**2,3-Diphosphoglyceric acid**

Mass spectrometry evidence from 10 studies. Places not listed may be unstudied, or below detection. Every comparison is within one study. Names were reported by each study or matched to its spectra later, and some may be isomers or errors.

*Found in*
  MDCK cells (Canis lupus familiaris) [1 study]
  pancreas (Homo sapiens) [1 study]
  scalp (Homo sapiens) [1 study]
  liver (Homo sapiens) [1 study]
  blood plasma (Homo sapiens) [1 study]
  red blood cells (Homo sapiens) [1 study]
  lung (Mus musculus) [1 study]
  blood (Mus musculus) [1 study]
  red blood cells (Mus musculus) [1 study]
  right atrium (Rattus norvegicus) [1 study]

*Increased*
  right atrial tissue of ex vivo Langendorff-perfused rat hearts; 25 min ischemia with 30 min reperfusion vs non-ischemic control: 3.3× (n=3)